glmM, Phosphoglucosamine mutase, Rhizobium favelukesii

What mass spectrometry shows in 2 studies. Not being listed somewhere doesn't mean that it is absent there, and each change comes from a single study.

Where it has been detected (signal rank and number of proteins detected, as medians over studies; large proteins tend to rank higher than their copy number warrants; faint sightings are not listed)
• cultured cells; rank 66 of 3300 (1 study)

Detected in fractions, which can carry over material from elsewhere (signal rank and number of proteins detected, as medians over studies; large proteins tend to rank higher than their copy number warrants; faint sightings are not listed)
• cultured cells, culture medium; rank 170 of 1000 (1 study)
• cultured cells, cytosol; rank 340 of 1800 (1 study)
• cultured cells, membranes; rank 710 of 2800 (1 study)